## Macaca mulatta ME3, Malic enzyme [H9FP20]

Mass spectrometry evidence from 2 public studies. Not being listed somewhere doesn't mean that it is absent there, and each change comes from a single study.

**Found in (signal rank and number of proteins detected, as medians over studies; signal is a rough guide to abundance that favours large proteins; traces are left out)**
- hippocampus | no. 410 of 5800 (1 study)
- frontal pole | no. 510 of 6000 (1 study)
- superior temporal gyrus | no. 520 of 6000 (1 study)
- supramarginal gyrus | no. 640 of 6200 (1 study)
- hypothalamus | no. 830 of 6100 (1 study)
- entorhinal cortex | no. 470 of 1300 (1 study)
- kidney | no. 1000 of 5900 (1 study)
- dorsolateral prefrontal cortex | no. 470 of 1100 (1 study)
- primary visual cortex | no. 600 of 1200 (1 study)
- stomach | no. 1800 of 6600 (1 study)
- pituitary gland | no. 2200 of 7200 (1 study)
- thyroid gland | no. 2300 of 5000 (1 study)
- heart | no. 1900 of 3300 (1 study)
- thymus | no. 3000 of 6800 (1 study)
- carotid artery | no. 2500 of 4500 (1 study)
- duodenum | no. 2900 of 5900 (1 study)
- fallopian tube | no. 3100 of 6400 (1 study)
- spleen | no. 3700 of 6400 (1 study)
- cecum | no. 4400 of 6500 (1 study)